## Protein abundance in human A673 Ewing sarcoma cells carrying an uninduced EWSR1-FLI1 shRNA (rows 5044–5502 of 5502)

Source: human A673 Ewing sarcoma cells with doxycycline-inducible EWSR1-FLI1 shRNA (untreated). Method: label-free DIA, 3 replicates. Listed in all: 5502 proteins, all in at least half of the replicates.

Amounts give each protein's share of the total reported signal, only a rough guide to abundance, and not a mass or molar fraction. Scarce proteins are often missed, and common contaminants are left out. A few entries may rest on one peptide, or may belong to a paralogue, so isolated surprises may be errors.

VEZT (Vezatin): 2.1 ppm; RTN4IP1 (NAD(P)H oxidoreductase RTN4IP1, mitochondrial): 2.1 ppm; CASP1 (Caspase-1): 2.1 ppm; ONECUT3 (One cut domain family member 3): 2.1 ppm; SYNJ1 (Synaptojanin-1): 2.1 ppm; GPX1 (Glutathione peroxidase 1): 2.1 ppm; NCOA4 (Nuclear receptor coactivator 4): 2.1 ppm; MAZ (Myc-associated zinc finger protein): 2.1 ppm; C5orf22 (UPF0489 protein C5orf22): 2.1 ppm; TSPAN5 (Tetraspanin-5): 2.1 ppm; CRELD2 (Protein disulfide isomerase CRELD2): 2.1 ppm; D2HGDH (D-2-hydroxyglutarate dehydrogenase, mitochondrial): 2.1 ppm; NHS (Actin remodeling regulator NHS): 2.1 ppm; AVEN (Cell death regulator Aven): 2.1 ppm; THAP11 (THAP domain-containing protein 11): 2.1 ppm; TDP2 (Tyrosyl-DNA phosphodiesterase 2): 2.1 ppm; SMAD5 (Mothers against decapentaplegic homolog 5): 2.1 ppm; NR2C2AP (Nuclear receptor 2C2-associated protein): 2.1 ppm; SALL2 (Sal-like protein 2): 2.1 ppm; MED16 (Mediator of RNA polymerase II transcription subunit 16): 2.1 ppm; ARK2N (Protein ARK2N): 2.1 ppm; SLC39A14 (Metal cation symporter ZIP14): 2 ppm; COX15 (Heme A synthase COX15): 2 ppm.
SCAI (Protein SCAI): 2 ppm; PPP1R21 (Protein phosphatase 1 regulatory subunit 21): 2 ppm; PEX3 (Peroxisomal biogenesis factor 3): 2 ppm; WRN (Bifunctional 3'-5' exonuclease/ATP-dependent helicase WRN): 2 ppm; ZNF516 (Zinc finger protein 516): 2 ppm; PBX1 (Pre-B-cell leukemia transcription factor 1): 2 ppm; RPP25L (Ribonuclease P protein subunit p25-like protein): 2 ppm; NEMP1 (Nuclear envelope integral membrane protein 1): 2 ppm; TNIK (TRAF2 and NCK-interacting protein kinase): 2 ppm; OTULIN (Ubiquitin thioesterase otulin): 2 ppm; VEZF1 (Vascular endothelial zinc finger 1): 2 ppm; NAA40 (N-alpha-acetyltransferase 40): 2 ppm; CKAP2L (Cytoskeleton-associated protein 2-like): 2 ppm; EPC1 (Enhancer of polycomb homolog 1): 2 ppm; IRAK1 (Interleukin-1 receptor-associated kinase 1): 2 ppm; RICTOR (Rapamycin-insensitive companion of mTOR): 2 ppm; FAT4 (Protocadherin Fat 4): 1.9 ppm; CDK3 (Cyclin-dependent kinase 3): 1.9 ppm; POU2F1 (POU domain, class 2, transcription factor 1): 1.9 ppm; GXYLT1 (Glucoside xylosyltransferase 1): 1.9 ppm; PAIP2 (Polyadenylate-binding protein-interacting protein 2): 1.9 ppm; B4GALT5 (Beta-1,4-galactosyltransferase 5): 1.9 ppm; RPS6KA1 (Ribosomal protein S6 kinase alpha-1): 1.9 ppm.
C10orf90 ((E2-independent) E3 ubiquitin-conjugating enzyme FATS): 1.9 ppm; KLF16 (Krueppel-like factor 16): 1.9 ppm; BRK1 (Protein BRICK1): 1.9 ppm; MAST3 (Microtubule-associated serine/threonine-protein kinase 3): 1.9 ppm; RREB1 (Ras-responsive element-binding protein 1): 1.9 ppm; RPL26L1 (Ribosomal protein uL24-like): 1.9 ppm; BACE2 (Beta-secretase 2): 1.9 ppm; MAP1LC3A (Microtubule-associated protein 1 light chain 3 alpha): 1.9 ppm; JAM3 (Junctional adhesion molecule C): 1.9 ppm; LYZ (Lysozyme C): 1.8 ppm; PTS (6-pyruvoyl tetrahydrobiopterin synthase): 1.8 ppm; DHRS4 (Dehydrogenase/reductase SDR family member 4): 1.8 ppm; PLA2G15 (Lysosomal phospholipase A and acyltransferase): 1.8 ppm; NEIL2 (Endonuclease 8-like 2): 1.8 ppm; CEP41 (Centrosomal protein of 41 kDa): 1.8 ppm; ADAP2 (Arf-GAP with dual PH domain-containing protein 2): 1.8 ppm; NRF1 (Nuclear respiratory factor 1): 1.8 ppm; DCAKD (Dephospho-CoA kinase domain-containing protein): 1.8 ppm; TIPIN (TIMELESS-interacting protein): 1.8 ppm; BNIP2 (BCL2/adenovirus E1B 19 kDa protein-interacting protein 2): 1.8 ppm; GOLM1 (Golgi membrane protein 1): 1.8 ppm; HACD2 (Very-long-chain (3R)-3-hydroxyacyl-CoA dehydratase 2): 1.8 ppm; NRGN (Neurogranin): 1.8 ppm.
CRLF1 (Cytokine receptor-like factor 1): 1.8 ppm; AK4 (Adenylate kinase 4, mitochondrial): 1.8 ppm; FAH (Fumarylacetoacetase): 1.8 ppm; KATNA1 (Katanin p60 ATPase-containing subunit A1): 1.8 ppm; LARS2 (Leucine--tRNA ligase, mitochondrial): 1.8 ppm; GABARAPL1 (Gamma-aminobutyric acid receptor-associated protein-like 1): 1.8 ppm; AKAP10 (A-kinase anchor protein 10, mitochondrial): 1.8 ppm; SFT2D3 (Vesicle transport protein SFT2C): 1.8 ppm; DYM (Dymeclin): 1.7 ppm; TTC9 (Tetratricopeptide repeat protein 9A): 1.7 ppm; PPIL2 (RING-type E3 ubiquitin-protein ligase PPIL2): 1.7 ppm; MT-CO3 (Cytochrome c oxidase subunit 3): 1.7 ppm; CHUK (Inhibitor of nuclear factor kappa-B kinase subunit alpha): 1.7 ppm; PTPRJ (Receptor-type tyrosine-protein phosphatase eta): 1.7 ppm; INPP5B (Type II inositol 1,4,5-trisphosphate 5-phosphatase): 1.7 ppm; UTP23 (rRNA-processing protein UTP23 homolog): 1.7 ppm; MGAT1 (Alpha-1,3-mannosyl-glycoprotein 2-beta-N-acetylglucosaminyltransferase): 1.7 ppm; PATZ1 (POZ-, AT hook-, and zinc finger-containing protein 1): 1.7 ppm; SIRT2 (NAD-dependent protein deacetylase sirtuin-2): 1.7 ppm; CBX2 (Chromobox protein homolog 2): 1.7 ppm; GTF2H4 (General transcription factor IIH subunit 4): 1.7 ppm; PPP1R12C (Protein phosphatase 1 regulatory subunit 12C): 1.7 ppm; MGST1 (Microsomal glutathione S-transferase 1): 1.7 ppm.
TMEM161A (Transmembrane protein 161A): 1.7 ppm; UNK (RING finger protein unkempt homolog): 1.7 ppm; ITPR1 (Inositol 1,4,5-trisphosphate-gated calcium channel ITPR1): 1.7 ppm; CCNB2 (G2/mitotic-specific cyclin-B2): 1.7 ppm; MRFAP1 (MORF4 family-associated protein 1): 1.7 ppm; TTC4 (Tetratricopeptide repeat protein 4): 1.7 ppm; STX3 (Syntaxin-3): 1.7 ppm; POLG2 (DNA polymerase subunit gamma-2): 1.7 ppm; RPP25 (Ribonuclease P protein subunit p25): 1.7 ppm; PTX3 (Pentraxin-related protein PTX3): 1.6 ppm; SULT1B1 (Sulfotransferase 1B1): 1.6 ppm; FBLIM1 (Filamin-binding LIM protein 1): 1.6 ppm; NPEPL1 (Probable aminopeptidase NPEPL1): 1.6 ppm; SP3 (Transcription factor Sp3): 1.6 ppm; DNASE1L1 (Deoxyribonuclease-1-like 1): 1.6 ppm; KGD4 (Alpha-ketoglutarate dehydrogenase component 4): 1.6 ppm; TCF12 (Transcription factor 12): 1.6 ppm; GTF2IRD1 (General transcription factor II-I repeat domain-containing protein 1): 1.6 ppm; PHC3 (Polyhomeotic-like protein 3): 1.6 ppm; FARS2 (Phenylalanine--tRNA ligase, mitochondrial): 1.6 ppm; PRSS23 (Serine protease 23): 1.6 ppm; KDELR2 (ER lumen protein-retaining receptor 2): 1.6 ppm; ZNF787 (Zinc finger protein 787): 1.6 ppm.
DGKB (Diacylglycerol kinase beta): 1.6 ppm; GINS3 (DNA replication complex GINS protein PSF3): 1.6 ppm; ZMAT2 (Zinc finger matrin-type protein 2): 1.6 ppm; PFDN1 (Prefoldin subunit 1): 1.6 ppm; PRKCH (Protein kinase C eta type): 1.6 ppm; NEGR1 (Neuronal growth regulator 1): 1.6 ppm; SAP25 (Histone deacetylase complex subunit SAP25): 1.6 ppm; AP1S3 (AP-1 complex subunit sigma-3): 1.6 ppm; SETDB1 (Histone-lysine N-methyltransferase SETDB1): 1.6 ppm; SH3GL3 (Endophilin-A3): 1.6 ppm; TOP3A (DNA topoisomerase 3-alpha): 1.5 ppm; EFEMP2 (EGF-containing fibulin-like extracellular matrix protein 2): 1.5 ppm; RTL8C (Retrotransposon Gag-like protein 8C): 1.5 ppm; MED30 (Mediator of RNA polymerase II transcription subunit 30): 1.5 ppm; IFRD1 (Interferon-related developmental regulator 1): 1.5 ppm; ATP9A (Probable phospholipid-transporting ATPase IIA): 1.5 ppm; RRAGC (Ras-related GTP-binding protein C): 1.5 ppm; ANO10 (Anoctamin-10): 1.5 ppm; SLC39A6 (Zinc transporter ZIP6): 1.5 ppm; CACTIN (Splicing factor Cactin): 1.5 ppm; RAD1 (Cell cycle checkpoint protein RAD1): 1.5 ppm; USP54 (Ubiquitin carboxyl-terminal hydrolase 54): 1.5 ppm; MGAM2 (Probable maltase-glucoamylase 2): 1.5 ppm.
GLCCI1 (Glucocorticoid-induced transcript 1 protein): 1.5 ppm; CHL1 (Neural cell adhesion molecule L1-like protein): 1.5 ppm; RALGAPA1 (Ral GTPase-activating protein subunit alpha-1): 1.5 ppm; TARBP2 (RISC-loading complex subunit TARBP2): 1.5 ppm; COL4A5 (Collagen alpha-5(IV) chain): 1.5 ppm; FER (Tyrosine-protein kinase Fer): 1.5 ppm; RNASEH1 (Ribonuclease H1): 1.5 ppm; KNOP1 (Lysine-rich nucleolar protein 1): 1.5 ppm; SAMD11 (Sterile alpha motif domain-containing protein 11): 1.5 ppm; HECTD4 (Probable E3 ubiquitin-protein ligase HECTD4): 1.5 ppm; DOLK (Dolichol kinase): 1.4 ppm; MED8 (Mediator of RNA polymerase II transcription subunit 8): 1.4 ppm; MEST (Mesoderm-specific transcript homolog protein): 1.4 ppm; KIF16B (Kinesin-like protein KIF16B): 1.4 ppm; SHROOM2 (Protein Shroom2): 1.4 ppm; UBE2E3 (Ubiquitin-conjugating enzyme E2 E3): 1.4 ppm; KDM6A (Lysine-specific demethylase 6A): 1.4 ppm; GLIPR2 (Golgi-associated plant pathogenesis-related protein 1): 1.4 ppm; SHROOM4 (Protein Shroom4): 1.4 ppm; PRKD3 (Serine/threonine-protein kinase D3): 1.4 ppm; NCKIPSD (NCK-interacting protein with SH3 domain): 1.4 ppm; STAP2 (Signal-transducing adaptor protein 2): 1.4 ppm; STK17B (Serine/threonine-protein kinase 17B): 1.4 ppm.
PSRC1 (Proline/serine-rich coiled-coil protein 1): 1.4 ppm; MYO3A (Myosin-IIIa): 1.4 ppm; SNF8 (Vacuolar-sorting protein SNF8): 1.4 ppm; TMEM47 (Transmembrane protein 47): 1.4 ppm; C6orf47 (Uncharacterized protein C6orf47): 1.4 ppm; RASA3 (Ras GTPase-activating protein 3): 1.4 ppm; PDPN (Podoplanin): 1.4 ppm; PLXNB3 (Plexin-B3): 1.4 ppm; RAC2 (Ras-related C3 botulinum toxin substrate 2): 1.4 ppm; PMS1 (PMS1 protein homolog 1): 1.3 ppm; SFTPC (Surfactant protein C): 1.3 ppm; TRIM21 (E3 ubiquitin-protein ligase TRIM21): 1.3 ppm; LIMD2 (LIM domain-containing protein 2): 1.3 ppm; CRADD (Death domain-containing protein CRADD): 1.3 ppm; VEPH1 (Ventricular zone-expressed PH domain-containing protein homolog 1): 1.3 ppm; ZNF384 (Zinc finger protein 384): 1.3 ppm; TMEM132A (Transmembrane protein 132A): 1.3 ppm; POLR3E (DNA-directed RNA polymerase III subunit RPC5): 1.3 ppm; CHIC2 (Cysteine-rich hydrophobic domain-containing protein 2): 1.3 ppm; TMPPE (Transmembrane protein with metallophosphoesterase domain): 1.3 ppm; PIAS2 (E3 SUMO-protein ligase PIAS2): 1.3 ppm; NUDT9 (ADP-ribose pyrophosphatase, mitochondrial): 1.3 ppm; MYO10 (Unconventional myosin-X): 1.3 ppm.
USP33 (Ubiquitin carboxyl-terminal hydrolase 33): 1.3 ppm; SIRPB1 (Signal-regulatory protein beta-1): 1.3 ppm; TINF2 (TERF1-interacting nuclear factor 2): 1.3 ppm; LPGAT1 (Acyl-CoA:lysophosphatidylglycerol acyltransferase 1): 1.3 ppm; FAM118A (Protein FAM118A): 1.3 ppm; ITM2B (Integral membrane protein 2B): 1.3 ppm; ETNK1 (Ethanolamine kinase 1): 1.3 ppm; KCNA10 (Potassium voltage-gated channel subfamily A member 10): 1.2 ppm; TMEM259 (Membralin): 1.2 ppm; GLTP (Glycolipid transfer protein): 1.2 ppm; MRTFB (Myocardin-related transcription factor B): 1.2 ppm; TMEM50A (Transmembrane protein 50A): 1.2 ppm; CCDC8 (Coiled-coil domain-containing protein 8): 1.2 ppm; CRTC3 (CREB-regulated transcription coactivator 3): 1.2 ppm; NFYB (Nuclear transcription factor Y subunit beta): 1.2 ppm; GABARAP (Gamma-aminobutyric acid receptor-associated protein): 1.2 ppm; DTX3L (E3 ubiquitin-protein ligase DTX3L): 1.2 ppm; RILPL1 (RILP-like protein 1): 1.2 ppm; NFIA (Nuclear factor 1 A-type): 1.2 ppm; KCTD10 (BTB/POZ domain-containing adapter for CUL3-mediated RhoA degradation protein 3): 1.2 ppm; WDR62 (WD repeat-containing protein 62): 1.2 ppm; SLC19A1 (Reduced folate transporter): 1.2 ppm; DNAJC16 (DnaJ homolog subfamily C member 16): 1.2 ppm.
PAX3 (Paired box protein Pax-3): 1.2 ppm; BCL7B (B-cell CLL/lymphoma 7 protein family member B): 1.2 ppm; EPHB4 (Ephrin type-B receptor 4): 1.2 ppm; PPP1R2 (Protein phosphatase inhibitor 2): 1.2 ppm; LACTB (Serine beta-lactamase-like protein LACTB, mitochondrial): 1.1 ppm; MAD2L1BP (MAD2L1-binding protein): 1.1 ppm; SC5D (Lathosterol oxidase): 1.1 ppm; S100A4 (Protein S100-A4): 1.1 ppm; SUMF1 (Formylglycine-generating enzyme): 1.1 ppm; MYH13 (Myosin-13): 1.1 ppm; RBM23 (Probable RNA-binding protein 23): 1.1 ppm; CFAP74 (Cilia- and flagella-associated protein 74): 1.1 ppm; A1CF (APOBEC1 complementation factor): 1.1 ppm; AGAP3 (Arf-GAP with GTPase, ANK repeat and PH domain-containing protein 3): 1.1 ppm; ZNF592 (Zinc finger protein 592): 1.1 ppm; RAB22A (Ras-related protein Rab-22A): 1.1 ppm; STARD9 (StAR-related lipid transfer protein 9): 1.1 ppm; NFIX (Nuclear factor 1 X-type): 1.1 ppm; FGD3 (FYVE, RhoGEF and PH domain-containing protein 3): 1.1 ppm; SLC6A6 (Sodium- and chloride-dependent taurine transporter): 1.1 ppm; FZD1 (Frizzled-1): 1.1 ppm; MYO19 (Unconventional myosin-XIX): 1.1 ppm; PI4K2B (Phosphatidylinositol 4-kinase type 2-beta): 1.1 ppm.
LMF1 (Lipase maturation factor 1): 1.1 ppm; CYBRD1 (Plasma membrane ascorbate-dependent reductase CYBRD1): 1 ppm; PRPF18 (Pre-mRNA-splicing factor 18): 1 ppm; FOXP4 (Forkhead box protein P4): 1 ppm; ZFX (Zinc finger X-chromosomal protein): 1 ppm; ABL2 (Tyrosine-protein kinase ABL2): 1 ppm; NOVA2 (RNA-binding protein Nova-2): 1 ppm; DAB1 (Disabled homolog 1): 1 ppm; SIRT3 (NAD-dependent protein deacetylase sirtuin-3, mitochondrial): 1 ppm; NOL8 (Nucleolar protein 8): 1 ppm; DMAC2L (ATP synthase subunit s, mitochondrial): 1 ppm; TIMP2 (Metalloproteinase inhibitor 2): 1 ppm; F2R (Proteinase-activated receptor 1): 1 ppm; ZBTB25 (Zinc finger and BTB domain-containing protein 25): 1 ppm; GAB2 (GRB2-associated-binding protein 2): 0.99 ppm; MAU2 (MAU2 chromatid cohesion factor homolog): 0.99 ppm; ARHGEF6 (Rho guanine nucleotide exchange factor 6): 0.98 ppm; SMARCAD1 (SWI/SNF-related matrix-associated actin-dependent regulator of chromatin subfamily A containing DEAD/H box 1): 0.98 ppm; SRGAP1 (SLIT-ROBO Rho GTPase-activating protein 1): 0.98 ppm; LAMTOR4 (Ragulator complex protein LAMTOR4): 0.97 ppm; MAPK7 (Mitogen-activated protein kinase 7): 0.97 ppm; MTFR2 (Mitochondrial fission regulator 2): 0.97 ppm; ZBTB8OS (Protein archease): 0.96 ppm.
TBPL1 (TATA box-binding protein-like 1): 0.96 ppm; RAD9A (Cell cycle checkpoint control protein RAD9A): 0.95 ppm; RAB20 (Ras-related protein Rab-20): 0.95 ppm; MANBAL (Protein MANBAL): 0.95 ppm; BCKDK (Branched-chain alpha-ketoacid dehydrogenase kinase): 0.95 ppm; TRAPPC6B (Trafficking protein particle complex subunit 6B): 0.93 ppm; BRMS1 (Breast cancer metastasis-suppressor 1): 0.93 ppm; UQCC6 (Ubiquinol-cytochrome c reductase complex assembly factor 6): 0.93 ppm; TIMM17A (Mitochondrial import inner membrane translocase subunit Tim17-A): 0.93 ppm; GLDC (Glycine dehydrogenase (decarboxylating), mitochondrial): 0.93 ppm; EIF1 (Eukaryotic translation initiation factor 1): 0.92 ppm; TRMT11 (tRNA (guanine(10)-N(2))-methyltransferase TRMT11): 0.92 ppm; ARHGAP12 (Rho GTPase-activating protein 12): 0.92 ppm; DSN1 (Kinetochore-associated protein DSN1 homolog): 0.92 ppm; NOS3 (Nitric oxide synthase 3): 0.91 ppm; SLBP (Histone RNA hairpin-binding protein): 0.9 ppm; ACAD10 (Acyl-CoA dehydrogenase family member 10): 0.89 ppm; ITFG1 (T-cell immunomodulatory protein): 0.89 ppm; DMAC2 (Distal membrane-arm assembly complex protein 2): 0.89 ppm; CD58 (Lymphocyte function-associated antigen 3): 0.88 ppm; FMOD (Fibromodulin): 0.88 ppm; RIPK2 (Receptor-interacting serine/threonine-protein kinase 2): 0.88 ppm; TAF4 (Transcription initiation factor TFIID subunit 4): 0.87 ppm.
ETV6 (Transcription factor ETV6): 0.87 ppm; OMA1 (Metalloendopeptidase OMA1, mitochondrial): 0.87 ppm; ABAT (4-aminobutyrate aminotransferase, mitochondrial): 0.87 ppm; CALCOCO2 (Calcium-binding and coiled-coil domain-containing protein 2): 0.86 ppm; REPIN1 (DNA-binding protein REPIN1): 0.86 ppm; PSTPIP2 (Proline-serine-threonine phosphatase-interacting protein 2): 0.85 ppm; OIP5 (Protein Mis18-beta): 0.85 ppm; FAS (Tumor necrosis factor receptor superfamily member 6): 0.84 ppm; SMG5 (Nonsense-mediated mRNA decay factor SMG5): 0.84 ppm; ACYP1 (Acylphosphatase-1): 0.84 ppm; SLC38A9 (Neutral amino acid transporter 9): 0.83 ppm; LIMD1 (LIM domain-containing protein 1): 0.81 ppm; CIBAR1 (CBY1-interacting BAR domain-containing protein 1): 0.81 ppm; PHF23 (PHD finger protein 23): 0.79 ppm; PANX1 (Pannexin-1): 0.79 ppm; COQ8B (Atypical kinase COQ8B, mitochondrial): 0.79 ppm; AP5B1 (AP-5 complex subunit beta-1): 0.79 ppm; ZC3H8 (Zinc finger CCCH domain-containing protein 8): 0.78 ppm; CKS1B (Cyclin-dependent kinases regulatory subunit 1): 0.78 ppm; ASB6 (Ankyrin repeat and SOCS box protein 6): 0.77 ppm; GEMIN8 (Gem-associated protein 8): 0.77 ppm; KIFAP3 (Kinesin-associated protein 3): 0.77 ppm; KRIT1 (Krev interaction trapped protein 1): 0.77 ppm.
GGT7 (Glutathione hydrolase 7): 0.76 ppm; POLR2K (DNA-directed RNA polymerases I, II, and III subunit RPABC4): 0.76 ppm; IRS1 (Insulin receptor substrate 1): 0.76 ppm; SLC17A5 (Sialin): 0.75 ppm; SIDT2 (SID1 transmembrane family member 2): 0.75 ppm; BAG4 (BAG family molecular chaperone regulator 4): 0.74 ppm; MICAL3 ([F-actin]-monooxygenase MICAL3): 0.74 ppm; ITGA2B (Integrin alpha-IIb): 0.74 ppm; OSBPL5 (Oxysterol-binding protein-related protein 5): 0.74 ppm; ARHGAP21 (Rho GTPase-activating protein 21): 0.74 ppm; WWP2 (NEDD4-like E3 ubiquitin-protein ligase WWP2): 0.73 ppm; RNF181 (E3 ubiquitin-protein ligase RNF181): 0.73 ppm; RNPC3 (RNA-binding region-containing protein 3): 0.72 ppm; TPM2 (Tropomyosin beta chain): 0.72 ppm; CASP9 (Caspase-9): 0.71 ppm; TLK1 (Serine/threonine-protein kinase tousled-like 1): 0.71 ppm; AJUBA (LIM domain-containing protein ajuba): 0.71 ppm; SRSF8 (Serine/arginine-rich splicing factor 8): 0.7 ppm; GSTCD (Glutathione S-transferase C-terminal domain-containing protein): 0.7 ppm; KIFC3 (Kinesin-like protein KIFC3): 0.7 ppm; DNAJB14 (DnaJ homolog subfamily B member 14): 0.69 ppm; TXN2 (Thioredoxin, mitochondrial): 0.69 ppm; C2orf76 (UPF0538 protein C2orf76): 0.68 ppm.
QPCTL (Glutaminyl-peptide cyclotransferase-like protein): 0.68 ppm; ANXA13 (Annexin A13): 0.68 ppm; YAF2 (YY1-associated factor 2): 0.68 ppm; PRKAB2 (5'-AMP-activated protein kinase subunit beta-2): 0.67 ppm; BST1 (ADP-ribosyl cyclase/cyclic ADP-ribose hydrolase 2): 0.67 ppm; BAD (Bcl2-associated agonist of cell death): 0.66 ppm; CSGALNACT2 (Chondroitin sulfate N-acetylgalactosaminyltransferase 2): 0.65 ppm; YBEY (Endoribonuclease YbeY): 0.65 ppm; MBD1 (Methyl-CpG-binding domain protein 1): 0.64 ppm; NSMAF (Protein FAN): 0.64 ppm; CDK17 (Cyclin-dependent kinase 17): 0.63 ppm; ADGRA2 (Adhesion G protein-coupled receptor A2): 0.63 ppm; ZNF710 (Zinc finger protein 710): 0.63 ppm; SLC4A7 (Sodium bicarbonate cotransporter 3): 0.62 ppm; ST6GALNAC1 (Alpha-N-acetylgalactosaminide alpha-2,6-sialyltransferase 1): 0.62 ppm; SP100 (Nuclear autoantigen Sp-100): 0.62 ppm; COX7C (Cytochrome c oxidase subunit 7C, mitochondrial): 0.62 ppm; FAM193A (Protein FAM193A): 0.62 ppm; PRR12 (Proline-rich protein 12): 0.62 ppm; C1orf122 (Uncharacterized protein C1orf122): 0.61 ppm; DBI (Acyl-CoA-binding protein): 0.6 ppm; PLSCR3 (Phospholipid scramblase 3): 0.6 ppm; GREB1L (GREB1-like protein): 0.59 ppm.
PIAS1 (E3 SUMO-protein ligase PIAS1): 0.59 ppm; ATP5IF1 (ATPase inhibitor, mitochondrial): 0.59 ppm; AP4S1 (AP-4 complex subunit sigma-1): 0.59 ppm; VANGL1 (Vang-like protein 1): 0.58 ppm; SLC2A3 (Solute carrier family 2, facilitated glucose transporter member 3): 0.58 ppm; SELENOS (Selenoprotein S): 0.57 ppm; HAUS3 (HAUS augmin-like complex subunit 3): 0.57 ppm; SSBP3 (Single-stranded DNA-binding protein 3): 0.57 ppm; COL21A1 (Collagen alpha-1(XXI) chain): 0.55 ppm; ARB2A (Cotranscriptional regulator ARB2A): 0.54 ppm; BCAP29 (B-cell receptor-associated protein 29): 0.54 ppm; GPR180 (Integral membrane protein GPR180): 0.53 ppm; DENND3 (DENN domain-containing protein 3): 0.53 ppm; FEZ2 (Fasciculation and elongation protein zeta-2): 0.53 ppm; SBF2 (Myotubularin-related protein 13): 0.53 ppm; MTG2 (Mitochondrial ribosome-associated GTPase 2): 0.52 ppm; TYROBP (TYRO protein tyrosine kinase-binding protein): 0.51 ppm; GFRA2 (GDNF family receptor alpha-2): 0.5 ppm; STX16 (Syntaxin-16): 0.5 ppm; SUPT3H (Transcription initiation protein SPT3 homolog): 0.49 ppm; CLEC14A (C-type lectin domain family 14 member A): 0.47 ppm; KIAA1143 (Uncharacterized protein KIAA1143): 0.46 ppm; ARHGAP32 (Rho GTPase-activating protein 32): 0.46 ppm.
SLC39A9 (Zinc transporter ZIP9): 0.46 ppm; GABPB1 (GA-binding protein subunit beta-1): 0.46 ppm; ITPKA (Inositol-trisphosphate 3-kinase A): 0.45 ppm; ZKSCAN8 (Zinc finger protein with KRAB and SCAN domains 8): 0.45 ppm; SASH1 (SAM and SH3 domain-containing protein 1): 0.45 ppm; DNAL4 (Dynein axonemal light chain 4): 0.45 ppm; DHX32 (Putative pre-mRNA-splicing factor ATP-dependent RNA helicase DHX32): 0.44 ppm; ZNF618 (Zinc finger protein 618): 0.44 ppm; JADE3 (Protein Jade-3): 0.44 ppm; CASP2 (Caspase-2): 0.43 ppm; SLC43A3 (Equilibrative nucleobase transporter 1): 0.43 ppm; CAMK2A (Calcium/calmodulin-dependent protein kinase type II subunit alpha): 0.42 ppm; MIF4GD (MIF4G domain-containing protein): 0.42 ppm; STAB1 (Stabilin-1): 0.41 ppm; MAPK8 (Mitogen-activated protein kinase 8): 0.39 ppm; RC3H1 (Roquin-1): 0.39 ppm; DTL (Denticleless protein homolog): 0.39 ppm; LEPROT (Leptin receptor gene-related protein): 0.39 ppm; LPAR1 (Lysophosphatidic acid receptor 1): 0.39 ppm; AFF1 (AF4/FMR2 family member 1): 0.38 ppm; FAM83B (Protein FAM83B): 0.37 ppm; URGCP (Up-regulator of cell proliferation): 0.36 ppm; FIGNL1 (Fidgetin-like protein 1): 0.36 ppm.
RBM7 (RNA-binding protein 7): 0.36 ppm; MSRA (Mitochondrial peptide methionine sulfoxide reductase): 0.36 ppm; ZMIZ2 (Zinc finger MIZ domain-containing protein 2): 0.36 ppm; MEF2D (Myocyte-specific enhancer factor 2D): 0.35 ppm; GIPC2 (PDZ domain-containing protein GIPC2): 0.35 ppm; ZNF703 (Zinc finger protein 703): 0.35 ppm; RNF113A (E3 ubiquitin-protein ligase RNF113A): 0.35 ppm; CCDC59 (Thyroid transcription factor 1-associated protein 26): 0.33 ppm; MTFR1L (Mitochondrial fission regulator 1-like): 0.33 ppm; FLVCR1 (Choline/ethanolamine transporter FLVCR1): 0.32 ppm; SLC48A1 (Heme transporter HRG1): 0.32 ppm; LARP1B (La-related protein 1B): 0.31 ppm; DTNBP1 (Dysbindin): 0.31 ppm; RNF170 (E3 ubiquitin-protein ligase RNF170): 0.31 ppm; PCYOX1L (Prenylcysteine oxidase 1-like): 0.31 ppm; CLN3 (Battenin): 0.3 ppm; CD9 (CD9 antigen): 0.3 ppm; ZC2HC1A (Zinc finger C2HC domain-containing protein 1A): 0.29 ppm; AFF4 (AF4/FMR2 family member 4): 0.29 ppm; KIF20B (Kinesin-like protein KIF20B): 0.29 ppm; NUDT15 (Nucleotide triphosphate diphosphatase NUDT15): 0.29 ppm; SRD5A3 (Polyprenal reductase): 0.28 ppm; KIF18A (Kinesin-like protein KIF18A): 0.28 ppm.
SEMA3A (Semaphorin-3A): 0.28 ppm; ZFAND5 (AN1-type zinc finger protein 5): 0.28 ppm; CENPT (Centromere protein T): 0.27 ppm; TMEM231 (Transmembrane protein 231): 0.26 ppm; NPR3 (Atrial natriuretic peptide receptor 3): 0.25 ppm; USP1 (Ubiquitin carboxyl-terminal hydrolase 1): 0.24 ppm; JAG1 (Protein jagged-1): 0.24 ppm; GNG10 (Guanine nucleotide-binding protein G(I)/G(S)/G(O) subunit gamma-10): 0.23 ppm; TCEAL3 (Transcription elongation factor A protein-like 3): 0.23 ppm; SIRT6 (NAD-dependent protein deacylase sirtuin-6): 0.21 ppm; TIMM23 (Mitochondrial import inner membrane translocase subunit Tim23): 0.21 ppm; CARD8 (Caspase recruitment domain-containing protein 8): 0.21 ppm; TRAPPC11 (Trafficking protein particle complex subunit 11): 0.2 ppm; L3MBTL3 (Lethal(3)malignant brain tumor-like protein 3): 0.2 ppm; GTF3A (Transcription factor IIIA): 0.2 ppm; BCL9L (B-cell CLL/lymphoma 9-like protein): 0.2 ppm; NKAPD1 (Uncharacterized protein NKAPD1): 0.19 ppm; KATNBL1 (KATNB1-like protein 1): 0.19 ppm; TMEM39A (Transmembrane protein 39A): 0.19 ppm; FAAP100 (Fanconi anemia core complex-associated protein 100): 0.19 ppm; NSUN5 (28S rRNA (cytosine-C(5))-methyltransferase): 0.18 ppm; IRF9 (Interferon regulatory factor 9): 0.17 ppm; ABCB8 (Mitochondrial potassium channel ATP-binding subunit): 0.17 ppm.
PLEKHA3 (Pleckstrin homology domain-containing family A member 3): 0.17 ppm; SENP1 (Sentrin-specific protease 1): 0.17 ppm; ZNF629 (Zinc finger protein 629): 0.16 ppm; SLC9B2 (Sodium/hydrogen exchanger 9B2): 0.16 ppm; SLC37A3 (Sugar phosphate exchanger 3): 0.15 ppm; TIMM29 (Mitochondrial import inner membrane translocase subunit Tim29): 0.14 ppm; SPATA20 (Spermatogenesis-associated protein 20): 0.14 ppm; SUMO3 (Small ubiquitin-related modifier 3): 0.14 ppm; P3H4 (Endoplasmic reticulum protein SC65): 0.14 ppm; PMS2 (Mismatch repair endonuclease PMS2): 0.13 ppm; TULP3 (Tubby-related protein 3): 0.13 ppm; GULP1 (PTB domain-containing engulfment adapter protein 1): 0.12 ppm; SNX33 (Sorting nexin-33): 0.11 ppm; ATG4A (Cysteine protease ATG4A): 0.096 ppm; EGFL7 (Epidermal growth factor-like protein 7): 0.094 ppm; EMCN (Endomucin): 0.093 ppm; PAGR1 (PAXIP1-associated glutamate-rich protein 1): 0.092 ppm; WWTR1 (WW domain-containing transcription regulator protein 1): 0.077 ppm; TRMU (Mitochondrial tRNA-specific 2-thiouridylase 1): 0.074 ppm; CHURC1 (Protein Churchill): 0.067 ppm; TSR3 (18S rRNA aminocarboxypropyltransferase): 0.063 ppm; SELENOF (Selenoprotein F): 0.046 ppm.